# Bos taurus Syntrophin beta 1 (SNTB1)

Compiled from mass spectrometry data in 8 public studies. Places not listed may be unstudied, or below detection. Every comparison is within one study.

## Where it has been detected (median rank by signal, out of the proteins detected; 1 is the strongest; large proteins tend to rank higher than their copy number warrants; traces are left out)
• arcuate nucleus	no. 720 of 4300 (1 study)
• skeletal muscle	no. 520 of 940 (1 study)
• anterior pituitary	no. 1400 of 3800 (1 study)
• submandibular gland	no. 1300 of 3100 (1 study)
• testis	no. 1900 of 4400 (1 study)
• kidney	no. 2500 of 5200 (1 study)

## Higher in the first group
• conventional differentiation medium vs undifferentiated myoblasts in myoblast medium [primary bovine myoblast lines derived from skeletal muscle and expanded in culture]: 2.3-fold (n=2)

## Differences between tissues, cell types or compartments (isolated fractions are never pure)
• outer cortex region 1 vs outer cortex region 2 [insoluble fraction of lens cortex fiber cells from bovine lenses]: 2.3-fold lower (n=4)